# Proteins in human follicular fluid from IVF follicles that yielded immature oocytes

Follicular fluid surrounds the developing egg inside the ovarian follicle. It forms largely from blood plasma filtered across the follicle wall, with added secretions from the granulosa and theca cells. These samples were aspirated from single follicles during egg retrieval for IVF in hormonally stimulated women whose couples were treated for male-factor infertility. Each sampled follicle yielded an oocyte judged immature.

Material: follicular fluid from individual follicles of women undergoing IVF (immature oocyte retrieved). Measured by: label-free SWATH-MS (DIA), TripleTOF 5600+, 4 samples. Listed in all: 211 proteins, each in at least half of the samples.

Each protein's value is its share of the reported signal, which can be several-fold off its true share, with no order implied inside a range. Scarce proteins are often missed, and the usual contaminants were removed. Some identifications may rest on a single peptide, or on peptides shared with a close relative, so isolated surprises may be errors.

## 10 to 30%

- ALB

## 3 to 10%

- APOA1
- C3
- IGHG1
- IGKC
- SERPINA1
- TF

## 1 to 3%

- AGT
- APOA2
- FGA
- FGG
- HP
- HPX
- IGHG2
- ORM1
- SERPINA3

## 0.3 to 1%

- A1BG
- A2M
- AHSG
- APOA4
- C9
- CFH
- CLU
- CP
- F2
- GC
- IGHA1
- IGKV3-20
- ITIH1
- ITIH2
- ITIH4
- KNG1
- PLG
- SERPINC1
- SERPIND1
- SERPING1
- TTR
- VTN

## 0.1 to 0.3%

- AFM
- AMBP
- APOC1
- APOC3
- APOD
- APOE
- APOH
- AZGP1
- C5
- CFB
- CFI
- EEF1A1P5
- FGB
- FN1
- GSN
- HBA1
- HBB
- HSPG2
- IGHG3
- IGHG4
- IGHM
- IGHV3-15
- IGHV3-64D
- IGKV1-13
- IGKV1-5
- IGKV1-6
- IGLV1-40
- IGLV1-47
- LRG1
- ORM2
- RBP4
- SERPINA4
- SERPINA6
- SERPINE2
- SERPINF1
- SERPINF2
- TNXB

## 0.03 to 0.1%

- ACP3
- APCS
- APOC2
- APOL1
- C1QC
- C1S
- C2
- C4B
- C7
- C8A
- C8B
- C8G
- CLEC3B
- CPB2
- CPN2
- ECM1
- F10
- F12
- GPLD1
- GPX3
- HABP2
- HRG
- IGFALS
- IGHV3-11
- IGHV3-72
- IGHV4-28
- IGHV5-51
- IGHV7-4-1
- IGKV1-12
- IGKV2-24
- IGKV2D-40
- IGKV3-11
- IGKV4-1
- IGLC3
- IGLV2-8
- IGLV3-21
- IGLV3-27
- ITIH3
- JCHAIN
- KLKB1
- LAMP1
- LBP
- LGALS3BP
- LUM
- PGLYRP2
- PKM
- PON1
- PRDX6
- PZP
- SAA4
- SELENOP
- SERPINA5
- SERPINA7
- SPON1
- TUBA1A
- VCAN

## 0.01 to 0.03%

- ACAN
- APOB
- ATRN
- B2M
- BTD
- C1QA
- C1QB
- C1R
- C1RL
- C4A
- C4BPA
- CA1
- CFHR2
- CNDP1
- COL4A1
- CRISP3
- CRP
- ENO1
- F9
- FBLN1
- GGH
- GSTA1
- HBD
- HGFAC
- HPR
- HSP90B1
- HSPA8
- IGFBP3
- IGHD
- IGHV3-13
- IGHV3-43
- IGHV3-9
- IGKV2D-29
- IGLL5
- IGLV1-51
- IGLV3-19
- LDHA
- LYVE1
- MBL2
- MST1
- PGAM1
- PLTP
- PPBP
- PPIA
- PROS1
- PROZ
- QSOX1
- RBP1
- S100A9
- SHBG
- SPARC
- TFRC
- TGFBI
- TIMP1
- TPI1

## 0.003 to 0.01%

- ALDOA
- CA2
- CD14
- CD5L
- CDH11
- CFHR5
- CPN1
- CRTAC1
- FCN3
- FST
- H4C1
- HNRNPA2B1
- ICAM1
- IDH1
- IGKV1-33
- LAMP2
- LPL
- MMRN2
- PAM
- PF4V1
- PVR
- SELL
- SERPINA10
- VASN
- VNN1

The most abundant proteins are the classic plasma set: albumin, apolipoproteins A-I and A-II, alpha-1-antitrypsin, transferrin, immunoglobulins, complement C3, haptoglobin, hemopexin and fibrinogen. This reflects how follicular fluid forms from blood. Hemoglobin subunit alpha is present at a modest level even though the fluid had no visible blood, so a small amount of blood carry-over from the puncture is possible. The values are each protein's share of the total protein signal in a sample, not absolute amounts.